== bckdha 2-oxoisovalerate dehydrogenase subunit alpha in Danio rerio ==

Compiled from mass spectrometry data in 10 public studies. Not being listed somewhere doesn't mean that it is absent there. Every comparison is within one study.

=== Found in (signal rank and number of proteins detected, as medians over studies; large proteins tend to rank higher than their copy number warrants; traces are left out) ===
* ventricle [rank 250 of 5000 (1 study)]
* atrium [rank 260 of 5300 (1 study)]
* heart [rank 290 of 1200 (1 study)]
* heart ventricle [rank 200 of 440 (1 study)]
* heart atrium [rank 280 of 830 (1 study)]
* PAC2 cells [rank 980 of 6400 (1 study)]
* liver [rank 900 of 5200 (1 study)]
* embryo [rank 890 of 3800 (1 study)]
* larval trunk [rank 1400 of 5700 (1 study)]
* eye [rank 1100 of 2700 (1 study)]
* sperm [rank 1900 of 4700 (1 study)]